OsJ_19397, Large ribosomal subunit protein eL28, Oryza sativa

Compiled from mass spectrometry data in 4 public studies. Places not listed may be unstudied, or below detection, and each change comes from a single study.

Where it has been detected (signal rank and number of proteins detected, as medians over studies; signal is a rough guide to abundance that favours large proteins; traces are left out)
* seed | no. 100 of 6000 (1 study)
* cultured cells | no. 180 of 1900 (1 study)
* leaf | no. 2400 of 9100 (2 studies, 550 to 4300)

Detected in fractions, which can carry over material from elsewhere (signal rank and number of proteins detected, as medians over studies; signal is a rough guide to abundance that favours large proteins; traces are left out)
* mature grain, starch granules | no. 300 of 1200 (1 study)

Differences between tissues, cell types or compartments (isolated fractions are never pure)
* seed vs leaf, in Oryza sativa: 8.3-fold higher (n=3)